**DNA polymerase epsilon subunit (Pole2), Rattus norvegicus**

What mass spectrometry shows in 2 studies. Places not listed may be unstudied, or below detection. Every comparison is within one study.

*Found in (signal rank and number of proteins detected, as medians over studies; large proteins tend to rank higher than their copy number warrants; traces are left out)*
INS-1E cells  rank 3500 of 10000 (1 study)
heart primordium  rank 3500 of 7200 (1 study)
primitive heart tube  rank 4000 of 7100 (1 study)

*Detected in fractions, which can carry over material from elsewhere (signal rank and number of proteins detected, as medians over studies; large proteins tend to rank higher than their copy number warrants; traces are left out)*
INS-1E cells, nucleus  rank 1900 of 9300 (1 study)
INS-1E cells, membranes  rank 2600 of 9300 (1 study)

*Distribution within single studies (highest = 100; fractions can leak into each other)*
fractions of INS-1E cells: nucleus 100, membranes 47, whole 33, cytoplasm 24

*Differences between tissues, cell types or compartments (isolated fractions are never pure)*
cytoplasm vs total lysate [Rattus norvegicus INS-1E cells]: 1.8× lower (n=3)
nucleus vs total lysate [Rattus norvegicus INS-1E cells]: 2.6× higher (n=3)